MSMP (Prostate-associated microseminoprotein) in Homo sapiens

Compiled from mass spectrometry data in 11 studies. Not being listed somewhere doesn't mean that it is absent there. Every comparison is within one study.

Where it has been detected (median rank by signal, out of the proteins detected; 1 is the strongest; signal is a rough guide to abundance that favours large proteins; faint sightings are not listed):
- inner annulus fibrosus: rank 490 of 970 (1 study)
- NP/inner annulus fibrosus: rank 560 of 990 (1 study)
- nucleus pulposus: rank 540 of 830 (1 study)
- outer annulus fibrosus: rank 890 of 1500 (1 study)
- PC-3 cells: rank 1700 of 5200 (7 studies, 90 to 2600)
- PNT1A cells: rank 3400 of 5300 (1 study)
- metastatic pancreatic ductal adenocarcinoma tumor: rank 4200 of 7000 (1 study)
- 22Rv1 cells: rank 3600 of 5200 (1 study)

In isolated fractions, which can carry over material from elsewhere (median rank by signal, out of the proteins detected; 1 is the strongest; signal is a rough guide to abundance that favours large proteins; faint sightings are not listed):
- articular cartilage explants, culture medium: rank 83 of 460 (1 study)

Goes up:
- PC3 prostate cancer cells vs benign RWPE-1 cells, both in MEM [human PC3 prostate cancer cells vs human RWPE-1 benign prostate epithelial cells]: quantified only in PC3 (n=3)
- CKD stage 5 vs healthy controls [urine of adult people]: 5.2× (n=6)
- CKD stage 5 vs CKD stage 1 [urine of adult people]: 3.3× (n=9)

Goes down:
- inflammatory cytokines (TNF-alpha, IL-6, sIL-6R) vs untreated [culture medium of human articular cartilage explants]: 5.5× (n=3, technical repeats)
- compound T (48 h) vs DMSO [human PC3 cells]: 1.8× (n=3)